spe1 (Ornithine decarboxylase) in Schizosaccharomyces pombe

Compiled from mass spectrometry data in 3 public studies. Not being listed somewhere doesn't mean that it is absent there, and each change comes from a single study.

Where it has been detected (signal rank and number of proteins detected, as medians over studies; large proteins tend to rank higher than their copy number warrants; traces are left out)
- cultured cells [no. 1300 of 3000 (2 studies, 1000 to 1600)]

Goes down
- thiamine (3 h, slp1 repression) vs no thiamine (3 h), in fission yeast p41-nmt1:slp1 cells grown in EMM: 1.5× (n=4)
- thiamine (4 h, slp1 repression) vs 0 h, in fission yeast p41-nmt1:slp1 cells grown in EMM: 1.8× (n=4)
- thiamine (5 h, slp1 repression) vs 0 h, in fission yeast p41-nmt1:slp1 cells grown in EMM: 2× (n=4)
- thiamine (6 h, slp1 repression) vs 0 h, in fission yeast p41-nmt1:slp1 cells grown in EMM: 2.5× (n=4)
- phosphate-free medium for 4 h vs before starvation, in Schizosaccharomyces pombe whole-cell lysates: 3.7×
- phosphate-free medium for 8 h vs before starvation, in Schizosaccharomyces pombe whole-cell lysates: 5.1×
- phosphate-free medium for 12 h vs before starvation, in Schizosaccharomyces pombe whole-cell lysates: 4.9×
- phosphate-free medium for 24 h vs before starvation, in Schizosaccharomyces pombe whole-cell lysates: 5.7×